# Caenorhabditis elegans dao-3 (Dauer or Aging adult Overexpression)

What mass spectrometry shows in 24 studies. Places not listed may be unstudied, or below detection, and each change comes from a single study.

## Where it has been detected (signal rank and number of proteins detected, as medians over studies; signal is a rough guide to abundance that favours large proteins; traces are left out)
dauer larva [rank 510 of 3100 (1 study)]
whole animal [rank 960 of 4700 (4 studies, 670 to 1200)]
young adult [rank 1100 of 4900 (3 studies, 760 to 1500)]
whole body [rank 1200 of 5100 (5 studies, 800 to 1600)]
larva [rank 1100 of 3300 (1 study)]
whole organism [rank 1600 of 4100 (6 studies, 990 to 2000)]
embryo [rank 1100 of 1900 (1 study)]

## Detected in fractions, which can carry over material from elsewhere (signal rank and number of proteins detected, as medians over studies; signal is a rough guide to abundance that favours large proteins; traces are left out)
whole-animal lysate, soluble fraction [rank 920 of 4000 (1 study)]
whole animal, insoluble fraction [rank 1100 of 3900 (1 study)]

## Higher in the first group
whole adult C. elegans worms | day 5 vs day 1 of adulthood, wild type | 1.9-fold (n=4)
whole adult C. elegans worms | daf-2(e1370) vs wild type, both at day 15 of adulthood | 3.4-fold (n=4)

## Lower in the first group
single whole adult Caenorhabditis elegans worms | adult day 10 vs adult day 5 | 1.7-fold (n=10)
whole daf-2(e1370) mutant Caenorhabditis elegans larvae | L3 larvae (exiting dauer) vs dauer larvae | 4.8-fold (n=3)
whole 4-day-old adult Caenorhabditis elegans EG1285 unc-47p::GFP GABAergic reporter worms | 200 µg/mL silica nanoparticles vs water mock control | 1.8-fold (n=6)

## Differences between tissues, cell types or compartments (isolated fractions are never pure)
Caenorhabditis elegans | gonad vs intestine, single-worm tissue | 5-fold lower (n=6)